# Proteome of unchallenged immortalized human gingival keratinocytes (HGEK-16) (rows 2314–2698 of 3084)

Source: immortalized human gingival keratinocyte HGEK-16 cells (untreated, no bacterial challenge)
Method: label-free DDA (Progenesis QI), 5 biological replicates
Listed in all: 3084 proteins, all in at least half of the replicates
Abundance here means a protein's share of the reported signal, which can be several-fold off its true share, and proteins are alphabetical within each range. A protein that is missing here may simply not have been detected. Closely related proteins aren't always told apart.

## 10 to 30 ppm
AACS, Acetoacetyl-CoA synthetase [Q86V21]
AAMP, Angio-associated migratory cell protein [Q13685]
AAR2, Protein AAR2 homolog [Q9Y312]
AASDHPPT, L-aminoadipate-semialdehyde dehydrogenase-phosphopantetheinyl transferase [Q9NRN7]
ABCF2, ATP-binding cassette sub-family F member 2 [Q9UG63]
ABCF3, ATP-binding cassette sub-family F member 3 [Q9NUQ8]
ABRAXAS2, BRISC complex subunit Abraxas 2 [Q15018]
ACAA1, 3-ketoacyl-CoA thiolase, peroxisomal [H0Y4D4]
aceE, Pyruvate dehydrogenase E1 component [A0A087WTY1]
ACOT13, Acyl-coenzyme A thioesterase 13 [Q9NPJ3]
ACP2, Lysosomal acid phosphatase [P11117]
ACSL4, Long-chain-fatty-acid--CoA ligase 4 [O60488]
ADAM9, Disintegrin and metalloproteinase domain-containing protein 9 [Q13443]
ADD1, Alpha-adducin [P35611]
ADSL, Adenylosuccinate lyase [A0A096LNY6]
AFDN, Afadin [P55196]
AGL, Glycogen debranching enzyme [P35573]
AGRN, Agrin [O00468]
AHCTF1, Protein ELYS [Q8WYP5]
AHCYL1, S-adenosylhomocysteine hydrolase-like protein 1 [O43865]
AK6, Adenylate kinase isoenzyme 6 [Q9Y3D8]
AKR1B1, Aldo-keto reductase family 1 member B1 [P15121]
ANKLE2, Ankyrin repeat and LEM domain-containing protein 2 [Q86XL3]
ANKRD17, Ankyrin repeat domain-containing protein 17 [O75179]
AP1G1, AP-1 complex subunit gamma-1 [O43747]
AP1S1, AP-1 complex subunit sigma-1A [P61966]
AP3M1, AP-3 complex subunit mu-1 [Q9Y2T2]
ARF5, ADP-ribosylation factor 5 [P84085]
ARHGEF2, Rho guanine nucleotide exchange factor 2 [Q92974]
ARHGEF7, Rho guanine nucleotide exchange factor 7 [A0A2R8YG42]
ARL2BP, ADP-ribosylation factor-like protein 2-binding protein [Q9Y2Y0]
ARPC3, Actin-related protein 2/3 complex subunit 3 [O15145]
ASL, Argininosuccinate lyase [P04424]
ATP2B1, Plasma membrane calcium-transporting ATPase 1 [P20020]
ATP6AP1, V-type proton ATPase subunit S1 [Q15904]
ATP6V1D, V-type proton ATPase subunit D [Q9Y5K8]
AUP1, Lipid droplet-regulating VLDL assembly factor AUP1 [Q9Y679]
BAG6, Large proline-rich protein BAG6 [P46379]
BAIAP2L1, BAR/IMD domain-containing adapter protein 2-like 1 [Q9UHR4]
BMS1, Ribosome biogenesis protein BMS1 homolog [Q14692]
BOLA1, BolA-like protein 1 [Q9Y3E2]
BRCC3, Lys-63-specific deubiquitinase BRCC36 [P46736]
BRD4, Bromodomain-containing protein 4 [O60885]
BRIX1, Ribosome biogenesis protein BRX1 homolog [Q8TDN6]
BYSL, Bystin [Q13895]
C1D, Nuclear nucleic acid-binding protein C1D [Q13901]
C5orf51, UPF0600 protein C5orf51 [CE051_HUMAN]
CARS2, Probable cysteine--tRNA ligase, mitochondrial [Q9HA77]
CASP4, Caspase-4 [P49662]
CBR3, Carbonyl reductase [NADPH] 3 [O75828]
CC2D1A, Coiled-coil and C2 domain-containing protein 1A [Q6P1N0]
CCDC43, Coiled-coil domain-containing protein 43 [Q96MW1]
CCDC86, Coiled-coil domain-containing protein 86 [Q9H6F5]
CD276, CD276 antigen [Q5ZPR3]
CD2AP, CD2-associated protein [Q9Y5K6]
CDC34, Ubiquitin-conjugating enzyme E2 R1 [P49427]
CDK11A/CDK11B, Cyclin-dependent kinase 11A [Q9UQ88]
CDK12, Cyclin-dependent kinase 12 [Q9NYV4]
CDK4, Cyclin-dependent kinase 4 [P11802]
CDK5RAP3, CDK5 regulatory subunit-associated protein 3 [Q96JB5]
CDK6, Cyclin-dependent kinase 6 [Q00534]
CDK9, Cyclin-dependent kinase 9 [P50750]
CERS6, Ceramide synthase 6 [Q6ZMG9]
CETN2, Centrin-2 [P41208]
CHMP2A, Charged multivesicular body protein 2a [O43633]
CHMP2B, Charged multivesicular body protein 2b [Q9UQN3]
CHP1, Calcineurin B homologous protein 1 [Q99653]
CKAP2, Cytoskeleton-associated protein 2 [Q8WWK9]
CLPTM1L, Lipid scramblase CLPTM1L [Q96KA5]
CLUH, Clustered mitochondria protein homolog [O75153]
CMSS1, Protein CMSS1 [Q9BQ75]
CNOT1, CCR4-NOT transcription complex subunit 1 [A5YKK6]
COG7, Conserved oligomeric Golgi complex subunit 7 [P83436]
COMMD9, COMM domain-containing protein 9 [Q9P000]
CORO1A, Coronin-1A [P31146]
CPT2, Carnitine O-palmitoyltransferase 2, mitochondrial [P23786]
CRLF3, Cytokine receptor-like factor 3 [Q8IUI8]
CRNKL1, Crooked neck-like protein 1 [Q9BZJ0]
CSRP2, Cysteine and glycine-rich protein 2 [Q16527]
CST3, Cystatin-C [P01034]
CUL1, Cullin-1 [Q13616]
CUSTOS, Protein CUSTOS [Q96C57]
CWC15, Spliceosome-associated protein CWC15 homolog [Q9P013]
CYP51A1, Lanosterol 14-alpha demethylase [Q16850]
DDX10, Probable ATP-dependent RNA helicase DDX10 [Q13206]
DDX23, Probable ATP-dependent RNA helicase DDX23 [Q9BUQ8]
DDX3Y, ATP-dependent RNA helicase DDX3Y [O15523]
DDX60, Probable ATP-dependent RNA helicase DDX60 [Q8IY21]
DHX29, ATP-dependent RNA helicase DHX29 [Q7Z478]
DHX36, ATP-dependent DNA/RNA helicase DHX36 [Q9H2U1]
DKC1, H/ACA ribonucleoprotein complex subunit DKC1 [O60832]
DNAJB12, DnaJ homolog subfamily B member 12 [Q9NXW2]
DNAJB2, DnaJ homolog subfamily B member 2 [P25686]
DOCK7, Dedicator of cytokinesis protein 7 [Q96N67]
DPP9, Dipeptidyl peptidase 9 [Q86TI2]
DSC1, Desmocollin-1 [Q08554]
DSC3, Desmocollin-3 [Q14574]
DSG1, Desmoglein-1 [Q02413]
DTX3L, E3 ubiquitin-protein ligase DTX3L [Q8TDB6]
DVL2, Segment polarity protein dishevelled homolog DVL-2 [O14641]
DYNC1LI1, Cytoplasmic dynein 1 light intermediate chain 1 [Q9Y6G9]
ECHDC1, Ethylmalonyl-CoA decarboxylase [Q9NTX5]
EHBP1, EH domain-binding protein 1 [Q8NDI1]
EMC7, Endoplasmic reticulum membrane protein complex subunit 7 [Q9NPA0]
EML2, Echinoderm microtubule-associated protein-like 2 [O95834]
EPHX1, Epoxide hydrolase 1 [P07099]
ERC1, ELKS/Rab6-interacting/CAST family member 1 [Q8IUD2]
EVPL, Envoplakin [Q92817]
EXOC4, Exocyst complex component 4 [Q96A65]
EXOSC4, Exosome complex component RRP41 [Q9NPD3]
FADD, FAS-associated death domain protein [Q13158]
FAH, Fumarylacetoacetase [P16930]
FAM177A1, Protein FAM177A1 [Q8N128]
FAM210A, Protein FAM210A [Q96ND0]
FAM3C, Protein FAM3C [Q92520]
FAM50A, Protein FAM50A [Q14320]
FAR1, Fatty acyl-CoA reductase 1 [Q8WVX9]
FBXL18, F-box/LRR-repeat protein 18 [Q96ME1]
FLNC, Filamin-C [Q14315]
FLOT1, Flotillin-1 [O75955]
FNDC3A, Fibronectin type-III domain-containing protein 3A [Q9Y2H6]
FNTA, Protein farnesyltransferase/geranylgeranyltransferase type-1 subunit alpha [P49354]
FOXK1, Forkhead box protein K1 [P85037]
FOXRED1, FAD-dependent oxidoreductase domain-containing protein 1 [Q96CU9]
FTO, Alpha-ketoglutarate-dependent dioxygenase FTO [Q9C0B1]
GALK1, Galactokinase [P51570]
GATAD2A, Transcriptional repressor p66-alpha [Q86YP4]
GATAD2B, Transcriptional repressor p66-beta [Q8WXI9]
GCA, Grancalcin [P28676]
GEMIN4, Gem-associated protein 4 [P57678]
GGA2, ADP-ribosylation factor-binding protein GGA2 [Q9UJY4]
GINS4, DNA replication complex GINS protein SLD5 [Q9BRT9]
GMPPA, Mannose-1-phosphate guanylyltransferase regulatory subunit alpha [Q96IJ6]
GNA11, Guanine nucleotide-binding protein subunit alpha-11 [P29992]
GNL1, Guanine nucleotide-binding protein-like 1 [P36915]
GNL2, Nucleolar GTP-binding protein 2 [Q13823]
GOLIM4, Golgi integral membrane protein 4 [O00461]
GOLM1, Golgi membrane protein 1 [Q8NBJ4]
GPHN, Gephyrin [F5H039]
GPKOW, G-patch domain and KOW motifs-containing protein [Q92917]
GPN1, GPN-loop GTPase 1 [Q9HCN4]
GPX8, Probable glutathione peroxidase 8 [Q8TED1]
GRIPAP1, GRIP1-associated protein 1 [Q4V328]
GRN, Progranulin [P28799]
GTF2B, Transcription initiation factor IIB [Q00403]
HCCS, Holocytochrome c-type synthase [P53701]
HDDC2, 5'-deoxynucleotidase HDDC2 [Q7Z4H3]
HEXIM1, Protein HEXIM1 [O94992]
HNRNPCL1/HNRNPCL3/HNRNPCL4, Heterogeneous nuclear ribonucleoprotein C-like 1 [O60812]
HOOK3, Protein Hook homolog 3 [Q86VS8]
HRNR, Hornerin [Q86YZ3]
HSPA14, Heat shock 70 kDa protein 14 [Q0VDF9]
IAH1, Isoamyl acetate-hydrolyzing esterase 1 homolog [Q2TAA2]
IFIH1, Interferon-induced helicase C domain-containing protein 1 [Q9BYX4]
IFIT2, Interferon-induced protein with tetratricopeptide repeats 2 [P09913]
IL1B, Interleukin-1 beta [P01584]
IL36G, Interleukin-36 gamma [Q9NZH8]
ILKAP, Integrin-linked kinase-associated serine/threonine phosphatase 2C [Q9H0C8]
ISCU, Iron-sulfur cluster assembly enzyme ISCU [Q9H1K1]
ITPK1, Inositol-tetrakisphosphate 1-kinase [Q13572]
JUN, Transcription factor Jun [P05412]
KDELC2, KDEL motif-containing protein 2 [KDEL2_HUMAN]
KDM1A, Lysine-specific histone demethylase 1A [O60341]
KIAA1217, Sickle tail protein homolog [Q5T5P2]
KIF23, Kinesin-like protein KIF23 [Q02241]
KIF2C, Kinesin-like protein KIF2C [Q99661]
KPNA4, Importin subunit alpha-3 [O00629]
KRT4, Keratin, type II cytoskeletal 4 [P19013]
LAMA5, Laminin subunit alpha-5 [O15230]
LAMTOR2, Ragulator complex protein LAMTOR2 [Q9Y2Q5]
LANCL2, LanC-like protein 2 [Q9NS86]
LARP4, La-related protein 4 [Q71RC2]
LBR, Delta(14)-sterol reductase LBR [Q14739]
LPCAT2, Lysophosphatidylcholine acyltransferase 2 [Q7L5N7]
LRRC40, Leucine-rich repeat-containing protein 40 [Q9H9A6]
LRRC8E/LRRC8C, Volume-regulated anion channel subunit LRRC8E [Q6NSJ5]
LSR, Lipolysis-stimulated lipoprotein receptor [Q86X29]
MAD2L1, Mitotic spindle assembly checkpoint protein MAD2A [Q13257]
MAN2A1, Alpha-mannosidase 2 [Q16706]
MAOA, Amine oxidase [flavin-containing] A [P21397]
MAP2K3, Dual specificity mitogen-activated protein kinase kinase 3 [P46734]
MARK2, Serine/threonine-protein kinase MARK2 [Q7KZI7]
MASTL, Serine/threonine-protein kinase greatwall [Q96GX5]
MBNL1, Muscleblind-like protein 1 [Q9NR56]
MBP, Myelin basic protein [P02686]
MCAM, Cell surface glycoprotein MUC18 [P43121]
MDC1, Mediator of DNA damage checkpoint protein 1 [Q14676]
MECP2, Methyl-CpG-binding protein 2 [B5MCB4]
MEPCE, 7SK snRNA methylphosphate capping enzyme [Q7L2J0]
METTL3, N(6)-adenosine-methyltransferase catalytic subunit METTL3 [Q86U44]
MFF, Mitochondrial fission factor [Q9GZY8]
MGAT1, Alpha-1,3-mannosyl-glycoprotein 2-beta-N-acetylglucosaminyltransferase [P26572]
MINK1, Misshapen-like kinase 1 [Q8N4C8]
MMAB, Corrinoid adenosyltransferase MMAB [Q96EY8]
MMS19, MMS19 nucleotide excision repair protein homolog [Q96T76]
MOCS2, Molybdopterin synthase sulfur carrier subunit [O96033]
MORF4L1, Mortality factor 4-like protein 1 [Q9UBU8]
MPHOSPH10, U3 small nucleolar ribonucleoprotein protein MPP10 [O00566]
MPI, Mannose-6-phosphate isomerase [B4DYB8]
MPRIP, Myosin phosphatase Rho-interacting protein [Q6WCQ1]
MPST, 3-mercaptopyruvate sulfurtransferase [P25325]
MRPL24, Large ribosomal subunit protein uL24m [Q96A35]
MRPL28, Large ribosomal subunit protein bL28m [Q13084]
MRPL30, Large ribosomal subunit protein uL30m [Q8TCC3]
MRPL55, Large ribosomal subunit protein mL55 [Q7Z7F7]
MRPS35, Small ribosomal subunit protein mS35 [P82673]
MRPS7, Small ribosomal subunit protein uS7m [Q9Y2R9]
MRPS9, Small ribosomal subunit protein uS9m [P82933]
MSH2, DNA mismatch repair protein Msh2 [P43246]
MSH6, DNA mismatch repair protein Msh6 [P52701]
MTCH1, Mitochondrial carrier homolog 1 [Q9NZJ7]
MTMR6, Phosphatidylinositol-3,5-bisphosphate 3-phosphatase MTMR6 [Q9Y217]
N4BP1, NEDD4-binding protein 1 [O75113]
NARS, Asparagine--tRNA ligase, cytoplasmic [K7ENF0]
NCOA5, Nuclear receptor coactivator 5 [Q9HCD5]
NDFIP2, NEDD4 family-interacting protein 2 [Q9NV92]
NDUFA6, NADH dehydrogenase [ubiquinone] 1 alpha subcomplex subunit 6 [P56556]
NDUFA7, NADH dehydrogenase [ubiquinone] 1 alpha subcomplex subunit 7 [O95182]
NDUFB5, NADH dehydrogenase [ubiquinone] 1 beta subcomplex subunit 5, mitochondrial [O43674]
NDUFV1, NADH dehydrogenase [ubiquinone] flavoprotein 1, mitochondrial [P49821]
NEK9, Serine/threonine-protein kinase Nek9 [Q8TD19]
NFKB2, Nuclear factor NF-kappa-B p100 subunit [Q00653]
NHLRC2, NHL repeat-containing protein 2 [Q8NBF2]
NIPSNAP3A, Protein NipSnap homolog 3A [Q9UFN0]
NIT1, Deaminated glutathione amidase [Q86X76]
NLE1, Notchless protein homolog 1 [Q9NVX2]
NNMT, Nicotinamide N-methyltransferase [P40261]
NOL6, Nucleolar protein 6 [Q9H6R4]
NSA2, Ribosome biogenesis protein NSA2 homolog [O95478]
NUBP1, Cytosolic Fe-S cluster assembly factor NUBP1 [P53384]
NUDCD3, NudC domain-containing protein 3 [Q8IVD9]
NUDT16L1, Tudor-interacting repair regulator protein [Q9BRJ7]
NUP58, Nucleoporin p58/p45 [Q9BVL2]
NUP88, Nuclear pore complex protein Nup88 [Q99567]
NXF1, Nuclear RNA export factor 1 [E9PIN3]
OSGEP, tRNA N6-adenosine threonylcarbamoyltransferase [Q9NPF4]
OTULIN, Ubiquitin thioesterase otulin [Q96BN8]
PALM2-AKAP2, PALM2-AKAP2 readthrough [B1ALY0]
PAPOLA, Poly(A) polymerase alpha [P51003]
PARP14, Protein mono-ADP-ribosyltransferase PARP14 [Q460N5]
PAXX, Protein PAXX [Q9BUH6]
PBK, Lymphokine-activated killer T-cell-originated protein kinase [Q96KB5]
PCYT2, Ethanolamine-phosphate cytidylyltransferase [Q99447]
PDCL3, Phosducin-like protein 3 [Q9H2J4]
PDE12, 2',5'-phosphodiesterase 12 [Q6L8Q7]
PDS5B, Sister chromatid cohesion protein PDS5 homolog B [Q9NTI5]
PES1, Pescadillo homolog [O00541]
PEX19, Peroxisomal biogenesis factor 19 [P40855]
PHLDB1, Pleckstrin homology-like domain family B member 1 [Q86UU1]
PIGS, GPI-anchor transamidase component PIGS [Q96S52]
PIP, Prolactin-inducible protein [P12273]
PIP4K2A, Phosphatidylinositol 5-phosphate 4-kinase type-2 alpha [P48426]
PLCG1, 1-phosphatidylinositol 4,5-bisphosphate phosphodiesterase gamma-1 [P19174]
PLPBP, Pyridoxal phosphate homeostasis protein [O94903]
PLXNB2, Plexin-B2 [O15031]
PPAN, Suppressor of SWI4 1 homolog [Q9NQ55]
PPCS, Phosphopantothenate--cysteine ligase [Q9HAB8]
PPP4R2, Serine/threonine-protein phosphatase 4 regulatory subunit 2 [Q9NY27]
PPP6R1, Serine/threonine-protein phosphatase 6 regulatory subunit 1 [Q9UPN7]
PREB, Prolactin regulatory element-binding protein [PREB_HUMAN]
PRKACA/PRKACB, cAMP-dependent protein kinase catalytic subunit alpha [P17612]
PRPF4B, Serine/threonine-protein kinase PRP4 homolog [PRP4B_HUMAN]
PRPSAP1, Phosphoribosyl pyrophosphate synthase-associated protein 1 [Q14558]
PRRC2A, Protein PRRC2A [P48634]
PSEN1, Presenilin-1 [P49768]
PSME3IP1, PSME3-interacting protein [Q9GZU8]
PSPH, Phosphoserine phosphatase [P78330]
PTCD3, Small ribosomal subunit protein mS39 [Q96EY7]
PTGS1, Prostaglandin G/H synthase 1 [P23219]
PTPN6, Tyrosine-protein phosphatase non-receptor type 6 [P29350]
PXDN, Peroxidasin homolog [Q92626]
RAB3GAP1, Rab3 GTPase-activating protein catalytic subunit [Q15042]
RAD21, Double-strand-break repair protein rad21 homolog [O60216]
RANBP3, Ran-binding protein 3 [Q9H6Z4]
RAP2B, Ras-related protein Rap-2b [P61225]
RBM10, RNA-binding protein 10 [P98175]
RBM3, RNA-binding protein 3 [P98179]
RBMXL1, RNA binding motif protein, X-linked-like-1 [Q96E39]
RBP1, Retinol-binding protein 1 [P09455]
RBX1, E3 ubiquitin-protein ligase RBX1 [P62877]
RCL1, RNA 3'-terminal phosphate cyclase-like protein [Q9Y2P8]
RETREG3, Reticulophagy regulator 3 [Q86VR2]
RGPD5/RGPD8, RANBP2-like and GRIP domain-containing protein 5/6 [Q99666]
RHEB, GTP-binding protein Rheb [Q15382]
RHOT2, Mitochondrial Rho GTPase 2 [Q8IXI1]
RIC8A, Chaperone Ric-8A [Q9NPQ8]
RIOK1, Serine/threonine-protein kinase RIO1 [Q9BRS2]
RMDN3, Regulator of microtubule dynamics protein 3 [Q96TC7]
RNF126, E3 ubiquitin-protein ligase RNF126 [Q9BV68]
RNF13, E3 ubiquitin-protein ligase RNF13 [O43567]
RNF20, E3 ubiquitin-protein ligase BRE1A [Q5VTR2]
RO60, RNA-binding protein RO60 [P10155]
ROCK1, Rho-associated protein kinase 1 [Q13464]
RP2, Protein XRP2 [O75695]
RPS6KA3, Ribosomal protein S6 kinase alpha-3 [P51812]
RSRC1, Serine/Arginine-related protein 53 [Q96IZ7]
RSRC2, Arginine/serine-rich coiled-coil protein 2 [Q7L4I2]
RTF1, RNA polymerase-associated protein RTF1 homolog [Q92541]
S100P, Protein S100-P [P25815]
SAFB2, Scaffold attachment factor B2 [Q14151]
SAMHD1, Deoxynucleoside triphosphate triphosphohydrolase SAMHD1 [Q9Y3Z3]
SARS2, Serine--tRNA ligase, mitochondrial [Q9NP81]
SART1, U4/U6.U5 tri-snRNP-associated protein 1 [O43290]
SCAMP1, Secretory carrier-associated membrane protein 1 [O15126]
SCRIB, Protein scribble homolog [Q14160]
SEC62, Translocation protein SEC62 [Q99442]
SF3A2, Splicing factor 3A subunit 2 [Q15428]
SGTB, Small glutamine-rich tetratricopeptide repeat-containing protein beta [Q96EQ0]
SH3GLB2, Endophilin-B2 [Q9NR46]
SH3PXD2A, SH3 and PX domain-containing protein 2A [Q5TCZ1]
SIRPA/SIRPG, Tyrosine-protein phosphatase non-receptor type substrate 1 [P78324]
SIRT5, NAD-dependent protein deacylase sirtuin-5, mitochondrial [Q9NXA8]
SLC12A4, Solute carrier family 12 member 4 [Q9UP95]
SLC25A12, Calcium-binding mitochondrial carrier protein Aralar1 [CMC1_HUMAN]
SLC38A1, Sodium-coupled neutral amino acid symporter 1 [Q9H2H9]
SLFN5, Schlafen family member 5 [Q08AF3]
SMARCC1, SWI/SNF complex subunit SMARCC1 [Q92922]
SNF8, Vacuolar-sorting protein SNF8 [Q96H20]
SNRPE, Small nuclear ribonucleoprotein E [P62304]
SNX4, Sorting nexin-4 [O95219]
SPAG7, Sperm-associated antigen 7 [O75391]
SPART, Spartin [Q8N0X7]
SPECC1, Cytospin-B [Q5M775]
SPECC1L, Cytospin-A [Q69YQ0]
SPR, Sepiapterin reductase [P35270]
SPTBN2, Spectrin beta chain, non-erythrocytic 2 [O15020]
SRA1, Steroid receptor RNA activator 1 [Q9HD15]
SRXN1, Sulfiredoxin-1 [Q9BYN0]
SSH3, Protein phosphatase Slingshot homolog 3 [Q8TE77]
STAMBP, STAM-binding protein [O95630]
STAT6, Signal transducer and activator of transcription 6 [P42226]
STK10, Serine/threonine-protein kinase 10 [O94804]
SYMPK, Symplekin [Q92797]
SYNE2, Nesprin-2 [Q8WXH0]
TARS2, Threonine--tRNA ligase, mitochondrial [Q9BW92]
TBC1D2, TBC1 domain family member 2A [Q9BYX2]
TBCD, Tubulin-specific chaperone D [Q9BTW9]
TBRG4, FAST kinase domain-containing protein 4 [Q969Z0]
TFIP11, Tuftelin-interacting protein 11 [Q9UBB9]
THOC5, THO complex subunit 5 [Q13769]
THOC6, THO complex subunit 6 [Q86W42]
TIMM10, Mitochondrial import inner membrane translocase subunit Tim10 [P62072]
TIMMDC1, Complex I assembly factor TIMMDC1, mitochondrial [Q9NPL8]
TMED1, Transmembrane emp24 domain-containing protein 1 [Q13445]
TMEM209, Transmembrane protein 209 [Q96SK2]
TMEM87A/TOGARAM2, Transmembrane protein 87A [Q8NBN3]
TMTC3, Protein O-mannosyl-transferase TMTC3 [Q6ZXV5]
TP53BP1, TP53-binding protein 1 [Q12888]
TP53I3, Quinone oxidoreductase PIG3 [Q53FA7]
TPBG, Trophoblast glycoprotein [Q13641]
TPMT, Thiopurine S-methyltransferase [P51580]
TPP1, Tripeptidyl-peptidase 1 [O14773]
TPX2, Targeting protein for Xklp2 [Q9ULW0]
TRA2A, Transformer-2 protein homolog alpha [Q13595]
TRIM21, E3 ubiquitin-protein ligase TRIM21 [P19474]
TRIP12, E3 ubiquitin-protein ligase TRIP12 [Q14669]
TRMT1, tRNA (guanine(26)-N(2))-dimethyltransferase [Q9NXH9]
TRMT1L, tRNA (guanine(27)-N(2))-dimethyltransferase [Q7Z2T5]
TSNAX, Translin-associated protein X [Q99598]
TSTD1, Thiosulfate:glutathione sulfurtransferase [Q8NFU3]
UAP1L1, UDP-N-acetylhexosamine pyrophosphorylase-like protein 1 [Q3KQV9]
UBA3, NEDD8-activating enzyme E1 catalytic subunit [Q8TBC4]
UBLCP1, Ubiquitin-like domain-containing CTD phosphatase 1 [Q8WVY7]
UBR7, Putative E3 ubiquitin-protein ligase UBR7 [Q8N806]
UFSP2, Ufm1-specific protease 2 [Q9NUQ7]
URI1, Unconventional prefoldin RPB5 interactor 1 [O94763]
USP15, Ubiquitin carboxyl-terminal hydrolase 15 [Q9Y4E8]
USP9X, Ubiquitin carboxyl-terminal hydrolase 9X [Q93008]
UTP14A, U3 small nucleolar RNA-associated protein 14 homolog A [Q9BVJ6]
UTP15, U3 small nucleolar RNA-associated protein 15 homolog [Q8TED0]
WBP4, WW domain-binding protein 4 [O75554]
WDHD1, WD repeat and HMG-box DNA-binding protein 1 [O75717]
WDR33, pre-mRNA 3' end processing protein WDR33 [Q9C0J8]
WDR36, WD repeat-containing protein 36 [Q8NI36]
WDR55, WD repeat-containing protein 55 [Q9H6Y2]
WDR74, WD repeat-containing protein 74 [Q6RFH5]
WNK1, Serine/threonine-protein kinase WNK1 [Q9H4A3]
XAB2, Pre-mRNA-splicing factor SYF1 [Q9HCS7]
XPO7, Exportin-7 [Q9UIA9]
XRCC1, DNA repair protein XRCC1 [P18887]
YLPM1, YLP motif-containing protein 1 [P49750]
YY1, Transcriptional repressor protein YY1 [P25490]
ZC3H14, Zinc finger CCCH domain-containing protein 14 [Q6PJT7]
ZFYVE19, Abscission/NoCut checkpoint regulator [H3BN64]
ZNF638, Zinc finger protein 638 [Q14966]